**PA3699 (Probable transcriptional regulator) in Pseudomonas aeruginosa**

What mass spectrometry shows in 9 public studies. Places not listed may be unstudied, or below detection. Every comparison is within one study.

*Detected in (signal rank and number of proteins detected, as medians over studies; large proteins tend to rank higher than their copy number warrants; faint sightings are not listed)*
• cultured cells (Pseudomonas aeruginosa with Pseudomonas phage WCHPA-P1): rank 1200 of 3400 (1 study)
• cultured cells: rank 1700 of 3300 (7 studies, 770 to 2700)
• cultured cells (Pseudomonas aeruginosa with Pseudomonas phage phiKZ): rank 1900 of 3000 (2 studies, 1700 to 2100)

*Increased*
• 10 µM D3 vs DMSO — Pseudomonas aeruginosa PAO1 cells — 1.7x (n=4)

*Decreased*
• oxaborole-resistant mutant 10 vs wild type — Pseudomonas aeruginosa cultured in LB medium to early stationary phase — 1.6x (n=4)
• oxaborole-resistant mutant 11 vs wild type — Pseudomonas aeruginosa cultured in LB medium to early stationary phase — 1.6x (n=4)